## Homo sapiens B3KNG6, cDNA FLJ14554 fis, clone NT2RM2001839, highly similar to Calumenin

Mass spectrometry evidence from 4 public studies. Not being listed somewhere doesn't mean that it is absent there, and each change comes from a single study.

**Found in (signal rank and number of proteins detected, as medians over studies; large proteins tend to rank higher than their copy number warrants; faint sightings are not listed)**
• interventricular septum | rank 1000 of 5400 (1 study)
• EBC-1 cells | rank 1700 of 7100 (1 study)
• breast | rank 3100 of 7300 (1 study)

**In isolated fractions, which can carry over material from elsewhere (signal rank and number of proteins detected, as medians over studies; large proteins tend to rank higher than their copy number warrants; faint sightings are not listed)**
• A549 cells, early endosomes (Homo sapiens with Influenza A virus) | rank 1400 of 7400 (1 study)

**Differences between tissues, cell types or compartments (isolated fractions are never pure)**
• late vs early endosomes, infected without amphotericin B — Homo sapiens A549 cells — 1.9× lower (n=3)